# Pseudomonas aeruginosa PA3110 (SPOR domain-containing protein)

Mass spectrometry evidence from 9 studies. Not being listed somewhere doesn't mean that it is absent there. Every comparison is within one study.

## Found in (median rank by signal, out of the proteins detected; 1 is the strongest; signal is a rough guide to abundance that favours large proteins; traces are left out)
- cultured cells (Pseudomonas aeruginosa with Pseudomonas phage WCHPA-P1); no. 540 of 3400 (1 study)
- cultured cells; no. 1100 of 3100 (8 studies, middle half 950 to 1400)
- cultured cells (Pseudomonas aeruginosa with Pseudomonas phage phiKZ); no. 1500 of 3300 (1 study)

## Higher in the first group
- Pseudomonas aeruginosa clinical isolate LESB58 grown in cation-adjusted Mueller-Hinton broth; carbenicillin (4 h) vs untreated 4 h control: 2.2× (n=4)